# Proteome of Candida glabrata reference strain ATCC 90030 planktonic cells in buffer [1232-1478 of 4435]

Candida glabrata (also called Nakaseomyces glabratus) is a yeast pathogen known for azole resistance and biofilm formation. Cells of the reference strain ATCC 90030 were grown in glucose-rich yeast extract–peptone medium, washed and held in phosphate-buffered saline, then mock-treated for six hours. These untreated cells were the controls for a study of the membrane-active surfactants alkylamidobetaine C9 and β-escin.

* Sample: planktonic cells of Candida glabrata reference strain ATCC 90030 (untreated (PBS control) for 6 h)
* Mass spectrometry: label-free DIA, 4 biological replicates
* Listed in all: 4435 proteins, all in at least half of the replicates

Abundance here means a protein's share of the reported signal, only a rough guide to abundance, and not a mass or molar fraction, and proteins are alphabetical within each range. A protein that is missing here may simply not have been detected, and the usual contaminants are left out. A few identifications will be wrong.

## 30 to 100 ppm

| gene | name |
| --- | --- |
| ADA3 | Chromatin-remodeling complexes subunit NGG1 |
| ALB1 | Ribosome biogenesis protein ALB1 |
| AP1 | bZip transcription factor GAP1 |
| AP5 | BZIP domain-containing protein |
| ARX1 | Probable metalloprotease ARX1 |
| BFR2 | Protein BFR2 |
| BRO1 | Vacuolar protein-sorting protein BRO1 |
| CAGL0A00539g | Uncharacterized protein |
| CAGL0A02926g | Vacuolar protein sorting-associated protein 74 |
| CAGL0A04213g | RRM domain-containing protein |
| CAGL0B00418g | Peptidase M3A/M3B catalytic domain-containing protein |
| CAGL0B01331g | mRNA-decapping enzyme subunit 1 |
| CAGL0B02167g | Large ribosomal subunit protein uL3m |
| CAGL0B02585g | Reticulon-like protein |
| CAGL0B03509g | non-specific serine/threonine protein kinase |
| CAGL0B04059g | Peroxisomal acyl-coenzyme A thioester hydrolase 1 |
| CAGL0B04543g | Mitochondrial carnitine carrier |
| CAGL0C00495g | Cyclin-dependent kinases regulatory subunit |
| CAGL0C01243g | histidinol-phosphate transaminase |
| CAGL0C01529g | Nuclear cap-binding protein subunit 2 |
| CAGL0C01661g | Diphthine methyltransferase |
| CAGL0C02387g | Uncharacterized protein |
| CAGL0C03674g | Uncharacterized protein |
| CAGL0C05093g | Dipeptidyl peptidase 3 |
| CAGL0D01320g | Phosphotyrosine protein phosphatase I domain-containing protein |
| CAGL0D02156g | Glucosamine 6-phosphate N-acetyltransferase |
| CAGL0D04026g | 4-aminobutyrate aminotransferase |
| CAGL0D04268g | AAA+ ATPase domain-containing protein |
| CAGL0D05412g | Small ribosomal subunit protein uS5m |
| CAGL0D05478g | Transcription initiation factor IIF subunit alpha |
| CAGL0E01067g | Assembly chaperone of RPL4 |
| CAGL0E01397g | TBP-associated factor 12 |
| CAGL0E02167g | Ubiquitin-like domain-containing protein |
| CAGL0E02585g | HRDC domain-containing protein |
| CAGL0E03179g | Protein PTI1 |
| CAGL0E04796g | Glucosidase 2 subunit beta |
| CAGL0E05478g | DNA-directed RNA polymerase subunit |
| CAGL0F03707g | non-specific serine/threonine protein kinase |
| CAGL0F04345g | Anoctamin transmembrane domain-containing protein |
| CAGL0F04411g | Uncharacterized protein |
| CAGL0F05181g | Vacuolar protein sorting-associated protein 52 |
| CAGL0F06897g | Uncharacterized protein |
| CAGL0F07095g | Nuclear polyadenylated RNA-binding protein NAB2 |
| CAGL0F07689g | LNS2/PITP domain-containing protein |
| CAGL0F07931g | MICOS complex subunit |
| CAGL0F07953g | Uncharacterized protein |
| CAGL0G00506g | Antiviral helicase SLH1 |
| CAGL0G00528g | Bromo domain-containing protein |
| CAGL0G00660g | Nucleoporin NUP60 |
| CAGL0G01100g | 6-phosphofructo-2-kinase domain-containing protein |
| CAGL0G01452g | PRA1 family protein |
| CAGL0G03245g | IML2-like protein CAGL0G03245g |
| CAGL0G03773g | Pore membrane protein of 33 kDa |
| CAGL0G03971g | Xaa-Pro aminopeptidase |
| CAGL0G04675g | 37S ribosomal protein RSM28, mitochondrial |
| CAGL0G04895g | Actin-related protein 2/3 complex subunit 3 |
| CAGL0G04917g | Iron-sulfur cluster biogenesis chaperone, mitochondrial |
| CAGL0G05357g | NAD(P)H-hydrate epimerase |
| CAGL0G05632g | MARVEL domain-containing protein |
| CAGL0G06138g | non-specific serine/threonine protein kinase |
| CAGL0G06776g | Large ribosomal subunit protein bL32m |
| CAGL0G06798g | LSO1/LSO2 domain-containing protein |
| CAGL0G08228g | Cytidine deaminase |
| CAGL0G08250g | Methionine aminopeptidase |
| CAGL0G09339g | Xylulose kinase |
| CAGL0H01309g | sphinganine-1-phosphate aldolase |
| CAGL0H02695g | glycogenin glucosyltransferase |
| CAGL0H03267g | RRM domain-containing protein |
| CAGL0H03333g | Mitochondrial pyruvate carrier |
| CAGL0H03619g | Uncharacterized protein |
| CAGL0H04169g | Cystathionine gamma-synthase |
| CAGL0H04691g | Large ribosomal subunit protein bL33m |
| CAGL0H06732g | DUF1748-domain-containing protein |
| CAGL0H07051g | asparaginase |
| CAGL0H08525g | Mitochondrial import inner membrane translocase subunit |
| CAGL0H09108g | Uncharacterized protein |
| CAGL0H09812g | Protein SOK1 |
| CAGL0H10120g | Glycoside hydrolase family 5 domain-containing protein |
| CAGL0I04026g | Protein PBP4 |
| CAGL0I06402g | Vacuolar protein sorting-associated protein 4 |
| CAGL0I07535g | Uncharacterized protein |
| CAGL0I07975g | Brix domain-containing protein |
| CAGL0I08503g | phosphoadenylyl-sulfate reductase (thioredoxin) |
| CAGL0I08569g | Conserved oligomeric Golgi complex subunit 3 |
| CAGL0I09240g | Alpha N-terminal protein methyltransferase 1 |
| CAGL0I09482g | UBX domain-containing protein |
| CAGL0I09548g | Small ribosomal subunit protein mS29 |
| CAGL0I10835g | ADP-ribosylation factor-like protein 1 |
| CAGL0J00671g | Mitochondrial-processing peptidase subunit alpha |
| CAGL0J01309g | Chromatin structure-remodeling complex subunit RSC7 |
| CAGL0J01936g | J domain-containing protein |
| CAGL0J02068g | Thioredoxin domain-containing protein |
| CAGL0J02200g | RRM domain-containing protein |
| CAGL0J02794g | Complex 1 LYR protein domain-containing protein |
| CAGL0J02816g | uS12 prolyl 3,4-dihydroxylase |
| CAGL0J02904g | CBM21 domain-containing protein |
| CAGL0J03124g | Protein ARG5,6, mitochondrial |
| CAGL0J03520g | PPIase cyclophilin-type domain-containing protein |
| CAGL0J05258g | Large ribosomal subunit protein bL17m C-terminal fungi domain-containing protein |
| CAGL0J05280g | Transcription factor CBF/NF-Y/archaeal histone domain-containing protein |
| CAGL0J05302g | Mitochondrial peculiar membrane protein 1 |
| CAGL0J05412g | CP-type G domain-containing protein |
| CAGL0J07084g | D-isomer specific 2-hydroxyacid dehydrogenase NAD-binding domain-containing protein |
| CAGL0J07106g | Transcription initiation factor IIA large subunit |
| CAGL0J07458g | Uncharacterized protein |
| CAGL0J08140g | 1-phosphatidylinositol 4-kinase |
| CAGL0J08569g | Dolichyl-diphosphooligosaccharide--protein glycosyltransferase subunit 3 |
| CAGL0J08657g | PPM-type phosphatase domain-containing protein |
| CAGL0J09526g | ERCC4 domain-containing protein |
| CAGL0J09790g | Mitochondrial GTP/GDP carrier protein 1 |
| CAGL0J10362g | 5'-deoxynucleotidase |
| CAGL0J10934g | BSD domain-containing protein |
| CAGL0J11198g | 54S ribosomal protein L22, mitochondrial |
| CAGL0J11880g | V-type proton ATPase subunit D |
| CAGL0K00495g | Protein EAP1 |
| CAGL0K00539g | MHD domain-containing protein |
| CAGL0K01045g | Translation initiation factor eIF2B subunit delta |
| CAGL0K01243g | Large ribosomal subunit protein mL59 domain-containing protein |
| CAGL0K01705g | Phosphoglycerate mutase |
| CAGL0K01749g | PH domain-containing protein |
| CAGL0K02717g | 37S ribosomal protein MRP4, mitochondrial |
| CAGL0K04389g | Chromatin structure-remodeling complex subunit RSC1 |
| CAGL0K08558g | glutamine--fructose-6-phosphate transaminase (isomerizing) |
| CAGL0K08954g | EF-hand domain-containing protein |
| CAGL0K09064g | Rhodanese domain-containing protein |
| CAGL0K09350g | Association with the SNF1 complex (ASC) domain-containing protein |
| CAGL0K10494g | Ubiquitin carboxyl-terminal hydrolase |
| CAGL0K10648g | Uncharacterized protein |
| CAGL0K10758g | Signal peptidase complex subunit 2 |
| CAGL0K10912g | Large ribosomal subunit protein bL28m |
| CAGL0K11660g | SRP9 domain-containing protein |
| CAGL0K11990g | Protein kinase domain-containing protein |
| CAGL0L01067g | Protein PAR32 |
| CAGL0L01551g | Protein SUR7 |
| CAGL0L04862g | Nucleoporin Nup54 alpha-helical domain-containing protein |
| CAGL0L05126g | V-type proton ATPase subunit C |
| CAGL0L05390g | Actin-related protein 2/3 complex subunit 4 |
| CAGL0L06182g | Protein phosphatase PP2A regulatory subunit B |
| CAGL0L06446g | BTB domain-containing protein |
| CAGL0L07238g | PCI domain-containing protein |
| CAGL0L08492g | Uncharacterized protein |
| CAGL0L08734g | 37S ribosomal protein S16, mitochondrial |
| CAGL0L09273g | Isocitrate lyase |
| CAGL0L09757g | Uncharacterized protein |
| CAGL0L10604g | t-SNARE coiled-coil homology domain-containing protein |
| CAGL0L11066g | Phosducin domain-containing protein |
| CAGL0L11088g | Broad-specificity phosphatase |
| CAGL0L11550g | non-specific serine/threonine protein kinase |
| CAGL0L11924g | DNA 5'-3' helicase |
| CAGL0L12144g | Bud site selection protein RAX2 |
| CAGL0L12188g | Structural maintenance of chromosomes protein |
| CAGL0L13024g | AD domain-containing protein |
| CAGL0M00396g | TEL2-interacting protein 2 |
| CAGL0M00946g | Pre-rRNA-processing protein TSR2 |
| CAGL0M01474g | Transcription factor CBF/NF-Y/archaeal histone domain-containing protein |
| CAGL0M01694g | Uncharacterized protein |
| CAGL0M01782g | Vesicular-fusion protein SEC18 |
| CAGL0M03619g | tRNA pseudouridine(55) synthase |
| CAGL0M03883g | Small ribosomal subunit protein uS11m |
| CAGL0M03949g | DNL-type domain-containing protein |
| CAGL0M04059g | prephenate dehydratase |
| CAGL0M04367g | Choline kinase N-terminal domain-containing protein |
| CAGL0M04697g | Rhodanese domain-containing protein |
| CAGL0M05005g | Transcription initiation factor TFIID subunit 9 |
| CAGL0M05489g | Uncharacterized protein |
| CAGL0M06127g | Translocation protein SEC66 |
| CAGL0M06237g | alcohol O-acetyltransferase |
| CAGL0M06325g | MADS-box domain-containing protein |
| CAGL0M07447g | Sugar phosphate phosphatase |
| CAGL0M07612g | Amine oxidase domain-containing protein |
| CAGL0M08250g | Zinc-regulated transporter 3 |
| CAGL0M08756g | Glycoside hydrolase family 5 domain-containing protein |
| CAGL0M09020g | Succinate/fumarate mitochondrial transporter |
| CAGL0M09108g | Protein JSN1 |
| CAGL0M11154g | CCAAT-binding factor domain-containing protein |
| CAGL0M11770g | UDENN domain-containing protein |
| CAGL0M11968g | Cell division control protein 24 |
| CAGL0M13211g | Uncharacterized protein |
| CCC2 | P-type Cu(+) transporter |
| CCR4 | CCR4-Not complex 3'-5'-exoribonuclease subunit Ccr4 |
| CKA2 | Casein kinase II subunit alpha |
| COQ7 | 5-demethoxyubiquinone hydroxylase, mitochondrial |
| COX9 | Cytochrome c oxidase subunit 9, mitochondrial |
| CTS1 | chitinase |
| CYB2 | L-lactate dehydrogenase (cytochrome) |
| CYM1 | Presequence protease, mitochondrial |
| DRE2 | Fe-S cluster assembly protein DRE2 |
| DYS1 | Deoxyhypusine synthase |
| EAF6 | Chromatin modification-related protein EAF6 |
| EFG1 | rRNA-processing protein EFG1 |
| EFM4 | Protein-lysine N-methyltransferase EFM4 |
| ERV25 | Endoplasmic reticulum vesicle protein 25 |
| FYV4 | Small ribosomal subunit protein mS41 |
| GLT1 | Glutamate synthase |
| HAA1 | Transcription factor HAA1 |
| HAP5 | Core Histone H2A/H2B/H3 domain-containing protein |
| HDA1 | Histone deacetylase |
| ISN1 | IMP-specific 5'-nucleotidase 1 |
| LYS9 | Saccharopine dehydrogenase |
| MAP2 | Methionine aminopeptidase 2 |
| MCA1 | Metacaspase-1 |
| MCM7 | DNA replication licensing factor MCM7 |
| MDV1 | Mitochondrial division protein 1 |
| MED4 | Mediator of RNA polymerase II transcription subunit 4 |
| MIC27 | MICOS complex subunit MIC27 |
| MRI1 | Methylthioribose-1-phosphate isomerase |
| MRPL2 | Large ribosomal subunit protein bL27m |
| MSH2 | DNA mismatch repair protein MSH2 |
| NAR1 | Cytosolic Fe-S cluster assembly factor NAR1 |
| NIT3 | CN hydrolase domain-containing protein |
| NOG2 | Nucleolar GTP-binding protein 2 |
| NOP7 | Pescadillo homolog |
| nup116 | Peptidase S59 domain-containing protein |
| PAM17 | Presequence translocated-associated motor subunit PAM17, mitochondrial |
| PDH1 | Pleiotropic ABC efflux transporter of multiple drugs PDH1 |
| PEP1 | VPS10 domain-containing protein |
| PEX11 | Peroxisomal membrane protein PMP27 |
| PEX23 | Peroxin/Ferlin domain-containing protein |
| PIM1 | Lon protease homolog, mitochondrial |
| PIR1 | Cell wall mannoprotein PIR1-like C-terminal domain-containing protein |
| RBX1 | RING-type domain-containing protein |
| RCF1 | Respiratory supercomplex factor 1, mitochondrial |
| RMD9 | RNA-binding protein RMD9, mitochondrial |
| RML2 | Large ribosomal subunit protein uL2m |
| RNY1 | Ribonuclease T2-like |
| RSM25 | Small ribosomal subunit protein mS23 |
| SDS23 | Protein SDS23 |
| SEC22 | Protein transport protein SEC22 |
| SEC241 | Protein transport protein SEC24-1 |
| SFH1 | Chromatin structure-remodeling complex subunit SFH1 |
| SLT2 | Mitogen-activated protein kinase |
| SPC19 | DASH complex subunit SPC19 |
| SPC29 | Spindle pole component 29 |
| SPT4 | Transcription elongation factor SPT4 |
| SPT6 | Transcription elongation factor SPT6 |
| SUR4 | Elongation of fatty acids protein |
| TOP2 | DNA topoisomerase 2 |
| TRM82 | tRNA (guanine-N(7)-)-methyltransferase non-catalytic subunit TRM82 |
| TRP2 | anthranilate synthase |
| UFD1 | Ubiquitin fusion degradation protein 1 |
| URA9 | Dihydroorotate dehydrogenase (quinone), mitochondrial |
| VPS24 | Vacuolar protein-sorting-associated protein 24 |
| YAP3b | BZIP domain-containing protein |
| YGK3 | Protein kinase domain-containing protein |
| YPS5 | Peptidase A1 domain-containing protein |
| YPS7 | Peptidase A1 domain-containing protein |
| YRA2 | RNA annealing protein YRA2 |